# LPS 22:0

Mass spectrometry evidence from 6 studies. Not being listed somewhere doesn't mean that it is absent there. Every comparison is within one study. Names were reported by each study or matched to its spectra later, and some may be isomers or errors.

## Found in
intestinal lumen (Homo sapiens) [1 study]
stool (Homo sapiens) [1 study]
A549 cells (Homo sapiens) [1 study]
A549 cells (Homo sapiens with Rickettsia parkeri) [1 study]
feces (Homo sapiens) [1 study]
small intestine (Mus musculus) [1 study]
skeletal muscle (Mus musculus) [1 study]
CD8+ T cells (Mus musculus) [1 study]